Title: V5GJN1 Putative vitellogenin-2, Ixodes ricinus

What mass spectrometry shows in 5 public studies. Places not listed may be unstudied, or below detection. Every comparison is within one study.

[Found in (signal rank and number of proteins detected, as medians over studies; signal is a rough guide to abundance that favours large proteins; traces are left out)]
eggs — rank 87 of 210 (1 study)
midgut — rank 230 of 820 (3 studies, 68 to 330)

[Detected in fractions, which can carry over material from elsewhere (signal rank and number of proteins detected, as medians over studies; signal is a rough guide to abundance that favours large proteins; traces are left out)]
hemolymph plasma, blood plasma — rank 1 of 310 (1 study)
saliva (Ixodes ricinus with Mus musculus) — rank 4 of 77 (1 study)

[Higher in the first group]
midgut of Ixodes ricinus nymphs; 4 weeks after detachment vs 14 days after detachment: 9.9× (n=3)
midgut of Ixodes ricinus nymphs; blood feeding vs serum feeding: 3.2× (n=3)

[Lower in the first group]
midgut of Ixodes ricinus nymphs; two days of feeding vs unfed: quantified only in unfed (n=3)
midgut of adult female Ixodes ricinus ticks; 3 days of feeding vs unfed: quantified only in Unfed (n=3)
midgut of adult female Ixodes ricinus ticks; 5 days of feeding vs unfed: quantified only in Unfed (n=3)
midgut of adult female Ixodes ricinus ticks; 11 days after detachment vs unfed: quantified only in Unfed (n=3)